**arpc5 Actin-related protein 2/3 complex subunit 5, Xenopus tropicalis [Q28IX9]**

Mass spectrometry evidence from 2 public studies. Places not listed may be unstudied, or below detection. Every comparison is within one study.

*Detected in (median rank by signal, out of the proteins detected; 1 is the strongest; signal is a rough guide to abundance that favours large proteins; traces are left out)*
back skin — rank 400 of 2100 (1 study)
toe tip — rank 460 of 2300 (1 study)
toe tip with claw — rank 600 of 2100 (1 study)
embryo — rank 1200 of 1900 (1 study)